== Zinc finger protein 813 (ZNF813) in Homo sapiens ==

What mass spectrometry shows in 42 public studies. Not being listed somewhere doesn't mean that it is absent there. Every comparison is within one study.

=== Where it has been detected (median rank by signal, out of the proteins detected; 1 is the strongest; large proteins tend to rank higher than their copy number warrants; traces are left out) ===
AGS cells — #1900 of 5200 (2 studies)
trophectoderm-like cells — #2600 of 8600 (1 study)
NALM-6 cells — #2900 of 8100 (1 study)
T-ALL cells — #3000 of 7500 (1 study)
SEM cells — #3500 of 8100 (1 study)
MOLT-4 cells — #3000 of 5000 (1 study)
peripheral blood leukemia cells — #3300 of 5800 (1 study)
iPSC-derived midbrain progenitor cells — #3600 of 6700 (1 study)
K562 cells — #4000 of 7300 (3 studies, 3300 to 4700)
PANC-1 cells — #4400 of 8600 (1 study)
LNCaP AI cells — #4000 of 6700 (1 study)
MCF7 cells — #3800 of 5900 (3 studies, 730 to 4300)
HAP1 cells — #4400 of 7800 (2 studies, 4100 to 4700)
iPSC-derived cardiomyocytes — #5300 of 11000 (1 study)
induced pluripotent stem cells — #4600 of 7800 (5 studies, 1800 to 6400)
KM12L4a cells — #3900 of 5600 (1 study)
QBI-293 cells — #4400 of 7000 (1 study)
CD4+ T cells — #4600 of 7700 (1 study)
embryonic stem cells — #5100 of 9000 (1 study)
HEK293T cells — #5000 of 8500 (2 studies, 4900 to 5000)
mobilized peripheral blood CD34+ cells — #5200 of 8300 (1 study)
HT-29 cells — #5500 of 9400 (2 studies, 4700 to 6300)
induced neurons — #5100 of 7600 (1 study)
foreskin fibroblasts — #5800 of 8800 (1 study)
prostate cancer cells — #6300 of 9600 (1 study)
embryoid bodies — #6300 of 9500 (1 study)
lymphoma cell lines — #6300 of 9100 (1 study)

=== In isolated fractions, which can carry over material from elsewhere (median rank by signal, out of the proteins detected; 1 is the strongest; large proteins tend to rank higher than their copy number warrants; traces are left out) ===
KOPN-8 cells, cell surface — #250 of 2100 (1 study)
BEL-1 cells, cell surface — #590 of 2300 (1 study)

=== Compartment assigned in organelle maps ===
nucleus — NCI-H1975 cells, NCI-H727 cells

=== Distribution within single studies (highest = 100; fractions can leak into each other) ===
embryoid bodies 100, embryonic stem cells 99, foreskin fibroblasts 46
KOPN-8 cells cell surface 100, BEL-1 cells cell surface 71, SEM cells cell surface 36, REH cells cell surface 26, down to RS4;11 cells cell surface 6

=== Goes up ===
day 7 of differentiation vs day 0 iPSCs — human Ff-I01 iPSCs differentiated into hepatocyte-like cells in 2D culture — 2.7× (n=3)
day 9 of differentiation vs day 0 iPSCs — human Ff-I01 iPSCs differentiated into hepatocyte-like cells in 2D culture — 3.2× (n=3)
day 11 of differentiation vs day 0 iPSCs — human Ff-I01 iPSCs differentiated into hepatocyte-like cells in 2D culture — 2.6× (n=3)

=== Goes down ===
cortical organoids (IDMA medium) vs undifferentiated iPSCs — 10-week cortical organoids differentiated from human induced pluripotent stem cells vs human induced pluripotent stem cells (UCLiOO017-A-1 line) — quantified only in iPSC (n=3)
Ngn2-induced neurons (18 days) vs hiPSCs — human hiPSC-derived Ngn2-induced neurons vs human hiPSCs — 20× (n=2)
day 7 of neuronal induction vs undifferentiated iPSCs — human iPSC-derived cells carrying doxycycline-inducible NGN2, cultured feeder-free — 5.1× (n=3)
day 14 of neuronal induction vs undifferentiated iPSCs — human iPSC-derived cells carrying doxycycline-inducible NGN2, cultured feeder-free — 3.4× (n=3)
day 60 vs day 5 of maturation, wild type — human iPSC-derived cardiomyocytes — quantified only in WT day 5 (n=3)
day 60 vs day 5 of maturation, cTnC D65A mutant — human iPSC-derived cardiomyocytes — 2.3× (n=3)
day 17 of differentiation vs day 0 — human induced pluripotent stem cells differentiated into keratinocytes in culture — 1.8× (n=5)
day 3 of neuronal differentiation vs undifferentiated iPSCs — human KOLF2.1J iPSCs differentiated into neurons in culture — 2.6× (n=5)
day 14 of neuronal differentiation vs undifferentiated iPSCs — human KOLF2.1J iPSCs differentiated into neurons in culture — quantified only in day 0 (n=5)
palbociclib (7 days) vs DMSO, in serum-containing medium — human MDA-MB-231 breast cancer cells — 1.9× (n=2)
palbociclib (7 days) vs DMSO, serum-free medium for the last 24 h — human MDA-MB-231 breast cancer cells — 1.6× (n=3)
PROTAC 5a1 plus PROTAC 43 (100 nM each, 5 h) vs DMSO — human MV4-11 leukemia cells — 1.6× (n=4)

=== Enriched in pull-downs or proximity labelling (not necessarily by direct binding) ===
C/EBPα p30-BirA vs BirA alone — neutravidin pull-downs of biotinylated proteins from human NB4 cells expressing BirA ligase — quantified only in p30-BirA (n=4)

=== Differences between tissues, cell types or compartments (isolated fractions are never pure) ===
foreskin fibroblasts vs HS980 embryonic stem cells — Homo sapiens — 2.1× lower (n=3)